**PAK1 (Non-specific serine/threonine protein kinase) in Gallus gallus [E1C3P6]**

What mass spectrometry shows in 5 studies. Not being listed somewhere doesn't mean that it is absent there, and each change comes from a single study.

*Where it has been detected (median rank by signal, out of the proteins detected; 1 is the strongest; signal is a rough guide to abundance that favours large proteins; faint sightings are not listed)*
midbrain — rank 920 of 5800 (1 study)
chondrogenic micromass culture — rank 1600 of 5900 (1 study)
brain — rank 2200 of 6300 (1 study)
bursa of Fabricius (Gallus gallus with Reticuloendotheliosis virus) — rank 3500 of 5600 (1 study)

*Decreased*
chondrogenic micromass cultures from chicken embryonic limb bud chondroprogenitor cells; day 15 vs day 1 of chondrogenic culture: 1.8x (n=3)
chondrogenic micromass cultures from chicken embryonic limb bud chondroprogenitor cells; day 6 vs day 1 of chondrogenic culture: 1.9x (n=3)

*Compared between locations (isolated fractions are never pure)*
Gallus gallus embryo cells; migrasomes (collagen) vs cell body: 1.9x lower (n=3)
Gallus gallus embryo cells; migrasomes (trypsin) vs cell body: 1.7x lower (n=2)